# RPS30A (Small ribosomal subunit protein eS30A), Saccharomyces cerevisiae [P0CX33]

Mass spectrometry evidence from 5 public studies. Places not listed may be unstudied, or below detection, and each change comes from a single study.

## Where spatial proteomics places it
  ribosome — yeast cells

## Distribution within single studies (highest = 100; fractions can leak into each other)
  fractions of cultured cells: crude membranes 100, ER membranes, Rtn1 immunoisolation 43, carbonate-washed membranes 30, whole 27

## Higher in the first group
  mitochondria isolated from Saccharomyces cerevisiae YPH499 cells; Sam37 S194E,S199E,T201E phosphomimetic mutant vs wild type, both at 37 °C: 1.5× (n=4)

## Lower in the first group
  mitochondria isolated from Saccharomyces cerevisiae YPH499 cells; 37 °C vs 23 °C in wild type: 1.5× (n=4)

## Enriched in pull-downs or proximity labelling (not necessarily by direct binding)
  TAP pull-downs from Saccharomyces cerevisiae BY4741 cells grown in YPD; Prp43-TAP pull-down vs untagged control pull-down: 32× (n=4)